## Sorbs3 Sorbin and SH3 domain containing 3, Rattus norvegicus

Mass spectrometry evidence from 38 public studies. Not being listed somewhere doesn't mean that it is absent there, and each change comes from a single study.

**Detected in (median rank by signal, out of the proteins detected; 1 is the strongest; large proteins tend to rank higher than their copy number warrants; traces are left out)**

  lung [#1000 of 7600 (2 studies, 880 to 1200)]
  glomerulus [#1200 of 6200 (1 study)]
  heart [#1500 of 4500 (4 studies, 970 to 2200)]
  kidney [#2200 of 6500 (2 studies, 1800 to 2600)]
  submandibular gland [#1900 of 4700 (1 study)]
  testis [#2100 of 5600 (1 study)]
  heart left ventricle [#1600 of 3300 (3 studies, 1500 to 2300)]
  bone marrow mesenchymal stromal cells [#2700 of 7300 (1 study)]
  atrial cardiomyocytes [#2100 of 4400 (1 study)]
  PC12 cells [#1900 of 3700 (2 studies, 1700 to 2200)]
  kidney tubules [#2500 of 5900 (1 study)]
  cardiomyocytes [#2300 of 4700 (2 studies, 2200 to 2300)]
  skeletal muscle [#2000 of 3400 (1 study)]
  neurointermediate lobe of pituitary [#3200 of 7400 (2 studies, 2900 to 3600)]
  cerebellar white matter [#2700 of 4900 (1 study)]
  liver [#2500 of 3900 (4 studies, 120 to 2700)]
  right ventricle [#2900 of 5300 (1 study)]
  frontal cortex [#3300 of 6700 (1 study)]
  trigeminal ganglion [#2900 of 4800 (1 study)]
  cultured neuronal cells [#3300 of 6300 (1 study)]
  spinal cord [#3400 of 6700 (2 studies, 2700 to 4100)]
  cerebellum molecular layer [#3000 of 5100 (1 study)]
  Sertoli cells [#2800 of 4400 (1 study)]
  right atrium [#3200 of 5700 (1 study)]
  left atrium [#3200 of 5600 (1 study)]
  hippocampus [#4100 of 8500 (2 studies, 3500 to 4700)]
  left ventricle [#3300 of 5400 (1 study)]
  primitive heart tube [#4800 of 7100 (1 study)]

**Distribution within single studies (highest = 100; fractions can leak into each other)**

  lung 100, kidney 42, testis 33, skeletal muscle 28

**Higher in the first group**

  Tbx18 transduction vs GFP transduction [neonatal rat ventricular myocytes in culture]: 1.3x (n=5)

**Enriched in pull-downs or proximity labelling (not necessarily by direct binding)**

  AKAP2 immunoprecipitation vs control IgG [anti-AKAP2 immunoprecipitations from primary rat cardiac fibroblasts]: quantified only in AKAP2 IP (n=3)

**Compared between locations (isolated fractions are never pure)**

  defect callus with scaffold vs contralateral bone, non-diabetic rats, 21 days [femoral bone tissue of rats]: 1.5x higher (n=4)
  tubules vs glomeruli, after ex vivo perifusion [Rattus norvegicus]: 4.1x lower (n=3)
  lung vs kidney [Rattus norvegicus]: 2.2x higher (n=4)